## Protein fem-1 homolog A (FEM1A) in Homo sapiens [Q9BSK4]

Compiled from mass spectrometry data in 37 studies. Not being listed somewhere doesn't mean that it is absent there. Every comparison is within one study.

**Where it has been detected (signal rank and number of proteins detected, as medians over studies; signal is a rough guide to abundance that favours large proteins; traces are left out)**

MelJuSo cells: rank 2800 of 6700 (1 study)
MAST109 cells: rank 3700 of 8700 (1 study)
MDA-MB-468 cells: rank 4200 of 11000 (1 study)
Mast97 cells: rank 3800 of 8700 (1 study)
KCNR cells: rank 3900 of 8700 (1 study)
SH-SY5Y cells: rank 4200 of 8700 (3 studies, 3800 to 5900)
HCT116 cells: rank 4900 of 11000 (1 study)
germinal vesicle oocytes: rank 4000 of 6000 (1 study)
2-cell embryo: rank 4200 of 6100 (1 study)
LNCaP AI cells: rank 4500 of 6700 (1 study)
KBM-7 cells: rank 4800 of 7500 (1 study)
SK-MEL-28 cells: rank 5700 of 11000 (1 study)
K562 cells: rank 4500 of 6600 (2 studies, 3500 to 5500)
LS180 cells: rank 5800 of 11000 (1 study)
HEK293T cells: rank 4900 of 7300 (1 study)
prostate cancer cells: rank 5800 of 9600 (1 study)
HEK293 cells: rank 5900 of 8700 (3 studies, 5600 to 7600)
Huh7 cells: rank 6500 of 10000 (2 studies, 5700 to 7200)
T-REx-293 cells: rank 6200 of 8900 (1 study)

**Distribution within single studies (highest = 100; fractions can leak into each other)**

A3 cells 100, PF-382 cells 75, NALM-6 cells 71, ALL-PO cells 70, down to TANOUE cells 36

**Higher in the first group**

MLN4924 (2 µM, 6 h) vs DMSO, in human HEK293T cells: 3.5-fold (n=3)
MLN4924 (2 µM, 24 h) vs DMSO, in human HEK293T cells: 3.1-fold (n=3)
PNPLA3-I148M vs wild-type PNPLA3, in human Hep3B hepatoma cells with endogenous PNPLA3 (HiBiT-tagged): 1.3-fold (n=8)
elesclomol with CuCl2 vs vehicle (DMSO), in human HT-1080 fibrosarcoma cells: 1.6-fold (n=3)
chronic BRAF-inhibitor resistant vs parental, both DMSO-treated, in human K029A melanoma cells: 2-fold (n=3)
E14 (1 µM, 18 h) vs DMSO, in human MM.1S multiple myeloma cells: 1.5-fold (n=4)
100 nM carfilzomib (4 h) vs DMSO, in human OPM2 multiple myeloma cells: 2.6-fold (n=3)

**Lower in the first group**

miR-34a vs negative control siRNA, in human HEK293T cells: 1.5-fold (n=5)
abasic-modified miR-34a vs negative control siRNA, in human HEK293T cells: 1.4-fold (n=5)
PHD2 and GSTP1 double knockout vs control, in human HT29 colorectal cancer cells: quantified only in Control (n=3)
Ngn2-induced neurons (18 days) vs hiPSCs, in human hiPSC-derived Ngn2-induced neurons vs human hiPSCs: 10-fold (n=2)
day 6 vs day 0 of neuronal differentiation, in H9 human embryonic stem cells differentiating into induced neurons by NGN2 induction: 1.3-fold (n=2)
day 17 of differentiation vs day 0, in human induced pluripotent stem cells differentiated into keratinocytes in culture: 2.6-fold (n=5)
pitavastatin (24 h) vs DMSO, in BRAF-inhibitor resistant cells, in human K029A melanoma cells: 1.5-fold (n=3)
IFN-γ (24 h) vs no IFN-γ, both with negative control siRNA, in human NCI-H1944 lung adenocarcinoma cells: 1.3-fold (n=3)
IFN-γ (48 h) vs no IFN-γ, both with negative control siRNA, in human NCI-H1944 lung adenocarcinoma cells: 1.4-fold (n=3)
IFN-γ (24 h) vs no IFN-γ, both with PTP4A1 siRNA, in human NCI-H1944 lung adenocarcinoma cells: 1.4-fold (n=3)
IFN-γ (48 h) vs no IFN-γ, both with PTP4A1 siRNA, in human NCI-H1944 lung adenocarcinoma cells: 1.3-fold (n=3)
PRLX-93936 (500 nM, 6 h) vs DMSO, in human PANC-1 pancreatic cancer cells: 1.8-fold (n=2)
PRLX-93936 (500 nM, 10 h) vs DMSO, in human PANC-1 pancreatic cancer cells: 3.6-fold (n=3)
RMC-7977 (168 h) vs DMSO, in human PANC-1 pancreatic cancer cells: 1.9-fold (n=3)
BCH-HSP-C01 vs DMSO vehicle, in AP4B1 knockout cells, in retinoic acid-differentiated human SH-SY5Y neuroblastoma cells: quantified only in KO DMSO (n=6)
differentiation for 10 days vs undifferentiated, wild type, in human SH-SY5Y neuroblastoma cells: 1.9-fold (n=3)
hypoxia vs normoxia, both at pH 7.4, in human SW1222 colorectal cancer cells: 1.8-fold (n=3)
SW620 vs SW480 cells, in human SW620 colorectal adenocarcinoma cells vs human SW480 colorectal adenocarcinoma cells: 1.5-fold (n=3)
temozolomide for 3 days vs untreated, in human U251 glioblastoma cells under continuous temozolomide treatment: 1.7-fold (n=5)
temozolomide for 6 days vs untreated, in human U251 glioblastoma cells under continuous temozolomide treatment: 1.5-fold (n=5)

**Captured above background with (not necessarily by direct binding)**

ubiquitin pull-down vs empty beads, in Strep-Tactin pull-downs from human HEK293T cell lysate: quantified only in ubiquitin (n=3)
FLAG-STREP-Elongin-C/MYC-Elongin-B pull-down vs FLAG-STREP empty vector pull-down, in anti-FLAG/STREP affinity purifications from human HEK293T cells: quantified only in Elongin-C bait (n=3)